# Lipids in fasting human plasma before a control-fat test meal

Blood plasma was drawn from healthy adult volunteers after an overnight fast, just before they ate a test meal made with a control fat blend of corn, safflower, sunflower and olive oils. Lipids were extracted with methanol and methyl tert-butyl ether, then measured by reversed-phase liquid chromatography and high-resolution mass spectrometry in positive ionization mode. Amounts were estimated by comparison with one spiked internal standard per lipid class, and lipids are named by class and total acyl carbons and double bonds.

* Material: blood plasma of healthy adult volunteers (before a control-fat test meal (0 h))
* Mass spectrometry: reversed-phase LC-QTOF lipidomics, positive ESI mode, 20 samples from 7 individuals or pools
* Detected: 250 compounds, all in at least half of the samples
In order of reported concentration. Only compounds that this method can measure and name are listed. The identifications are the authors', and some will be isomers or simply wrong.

rank	name
1	PC 34:2
2	TG 52:2
3	TG 52:3
4	PC 36:2
5	PC 36:4
6	PC 34:1
7	PC 36:3
8	PC 38:4
9	PC 38:6
10	TG 50:2
11	TG 54:3
12	TG 52:4
13	TG 54:4
14	TG 50:1
15	SM 34:1;O2
16	CE 18:2
17	TG 54:5
18	PC 38:5
19	TG 50:3
20	CE 20:3
21	PC 38:3
22	LPC 16:0
23	PC 36:1
24	CE 20:4
25	CE 16:0
26	TG 48:1
27	SM 42:2;O2
28	SM 36:2;O2
29	PC 40:6
30	SM 40:1;O2
31	TG 54:2
32	TG 54:6
33	TG 56:7
34	PC 36:5
35	LPC 18:2
36	TG 56:5
37	CE 18:1
38	TG 52:1
39	SM 36:1;O2
40	PC O-38:5
41	SM 42:3;O2
42	PC 35:2
43	PC 32:1
44	Cholesterol
45	PC 32:0
46	LPC 18:0
47	SM 40:2;O2
48	TG 48:2
49	PC P-36:4 or PC O-36:5
50	PC 34:3
51	TG 52:5
52	SM 34:2;O2
53	SM 38:1;O2
54	PC 40:5
55	TG 51:2
56	SM 42:1;O2
57	LPC 18:1
58	PC O-38:4
59	PC 40:7
60	SM 32:1;O2
61	TG 48:0
62	SM 41:1;O2
63	PC P-34:2 or PC O-34:3
64	SM 41:2;O2
65	PC 30:0
66	TG 53:3
67	TG 51:3
68	TG 50:4
69	SM 38:2;O2
70	TG 53:2
71	TG 56:8
72	PC O-38:6 or PC P-38:5
73	PC 33:2
74	SM 33:1;O2
75	TG 64:2
76	TG 46:0
77	TG 56:4
78	PC 33:1
79	PC 32:2
80	SM 39:1;O2
81	TG 49:2
82	TG 56:6
83	PC O-34:2
84	TG 53:4
85	SM 34:0
86	PC 35:1
87	LPC 20:4
88	CE 18:3
89	Cer 42:1;O2
90	TG 50:0
91	PC 34:0
92	TG 54:7
93	TG 48:3
94	TG 49:1
95	TG 46:1
96	CE 22:6
97	PE 36:2
98	PC 40:4
99	PC 38:2
100	TG 51:1
101	TG 58:8
102	PE P-38:4 or PE O-38:5
103	PC 37:4
104	CE 20:5
105	PE 38:4
106	PC O-32:0
107	CAR 8:0
108	TG 54:1
109	TG 56:3
110	PC O-38:7 or PC P-38:6
111	PC O-36:2
112	PC 35:3
113	TG 58:9
114	Cer 42:2;O2
115	PC 35:4
116	PC O-36:3
117	TG 51:4
118	PC P-40:4 or PC O-40:5
119	PC 34:4
120	PE P-36:4 or PE O-36:5
121	CE 16:1
122	TG 52:0
123	PC O-40:7
124	PC O-44:5 or PC P-44:4
125	TG 46:2
126	Cer 40:1;O2
127	Cer 41:1;O2
128	PC 37:2
129	SM 43:2;O2
130	DG 36:3
131	LPC 20:3
132	TG 49:0
133	PE O-38:6
134	TG 52:6
135	PC 40:8
136	PC P-42:4 or PC O-42:5
137	TG 58:6
138	PC O-40:6 or PC P-40:5
139	Hex2Cer 34:1;O2
140	PC P-40:3 or PC O-40:4
141	PC O-40:7 or PC P-40:6
142	PC 37:5
143	DG 36:2
144	PC 33:0
145	TG 50:5
146	TG 44:0
147	PE 38:6
148	PC 31:0
149	PC O-36:6
150	CE 22:2
151	SM 36:0;O2
152	SM 32:2;O2
153	TG 48:4
154	PE 36:4
155	TG 49:3
156	TG 58:10
157	LPE 22:3
158	TG 56:2
159	PC 38:1
160	TG 56:9
161	TG 53:1
162	LPC 16:1
163	TG 55:3
164	PC 37:6
165	PE O-36:3
166	TG 53:0
167	TG 46:3
168	PE 34:2
169	PC O-42:6 or PC P-42:5
170	PC 36:6
171	TG 44:1
172	DG 36:5
173	DG 36:4
174	HexCer 42:1;O2
175	PC 38:7
176	TG 42:0
177	SM 40:0;O2
178	SM 43:1;O2
179	SM 36:3;O2
180	TG 54:0
181	LPC 15:0
182	CAR 10:0
183	TG 58:1
184	TG 56:1
185	TG 55:1
186	PC 39:4
187	CAR 12:0
188	TG 40:0
189	HexCer 40:1;O2
190	Cer 34:1;O2
191	TG 58:5
192	DG 34:1
193	PC O-34:0
194	PC O-32:2
195	SM 30:1;O2
196	TG 60:2
197	DG 34:2
198	TG 57:2
199	TG 58:0
200	DG 38:5
201	TG 44:2
202	TG 56:0
203	TG 58:3
204	CAR 18:1
205	PE O-40:6 or PE P-40:5
206	PE 36:1
207	TG 54:8
208	PC 42:10
209	SM 32:0;O2
210	TG 60:3
211	TG 42:1
212	LPC 14:0
213	LPC 20:5
214	PE O-34:2 or PE P-34:1
215	PC O-42:3 or PC P-42:2
216	TG 56:10
217	TG 58:4
218	CAR 18:2
219	PC 28:0
220	TG 55:2
221	PE O-36:2 or PE P-36:1
222	TG 46:4
223	LPC 22:5
224	PE O-40:5 or PE P-40:4
225	TG 50:6
226	TG 60:1
227	TG 48:5
228	Cer 38:1;O2
229	LPE 18:2
230	LPC 18:3
231	TG 51:5
232	TG 58:2
233	LPE 20:4
234	TG 59:2
235	LPE 18:0
236	TG 59:3
237	TG 60:5
238	TG 60:4
239	CE 18:0
240	TG 40:1
241	TG 42:2
242	TG 57:1
243	TG 62:3
244	TG 62:2
245	TG 46:5
246	TG 42:3
247	TG 60:6
248	TG 48:6
249	TG 62:4
250	TG 64:3

Phosphatidylcholines and triacylglycerols built from common dietary fatty acids (16:0, 18:1, 18:2) dominate, followed by sphingomyelins, cholesteryl esters and lysophosphatidylcholines, as expected for plasma lipoproteins. Cholesteryl esters and free cholesterol ionize poorly in this mode, so their share is probably understated compared with targeted clinical assays.